== APC1 (Calcium-dependent mitochondrial ATP-magnesium/phosphate carrier protein 1) in Arabidopsis thaliana ==

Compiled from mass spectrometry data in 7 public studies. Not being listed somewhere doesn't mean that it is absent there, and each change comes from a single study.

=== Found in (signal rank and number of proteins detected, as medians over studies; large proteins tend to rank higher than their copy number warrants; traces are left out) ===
embryo — no. 640 of 1900 (1 study)
leaf — no. 1800 of 4300 (1 study)
leaf epidermis (Arabidopsis thaliana with Fusarium graminearum) — no. 2400 of 3600 (1 study)
root — no. 3600 of 7600 (3 studies, 3100 to 5100)

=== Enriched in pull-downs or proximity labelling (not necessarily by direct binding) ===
mitochondria from flower buds of Arabidopsis thaliana expressing the IMTACT construct | IMTACT affinity-purified vs crude mitochondrial fraction, flower buds | 2.8-fold (n=4)